== Mycobacterium tuberculosis greA – Transcription elongation factor GreA ==

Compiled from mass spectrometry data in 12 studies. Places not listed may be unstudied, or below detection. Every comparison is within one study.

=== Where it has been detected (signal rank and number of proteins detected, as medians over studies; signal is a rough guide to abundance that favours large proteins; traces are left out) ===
  cultured cells [#160 of 2000 (11 studies, middle half 150 to 400)]

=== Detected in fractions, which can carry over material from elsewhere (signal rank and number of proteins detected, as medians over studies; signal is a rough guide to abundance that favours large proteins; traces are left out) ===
  cultured cells, culture medium [#79 of 780 (1 study)]

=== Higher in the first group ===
  culture filtrate of Mycobacterium tuberculosis clinical isolate S169 cultures; acid stress pH 4.5 vs pH 6.5: 2.9× (n=3)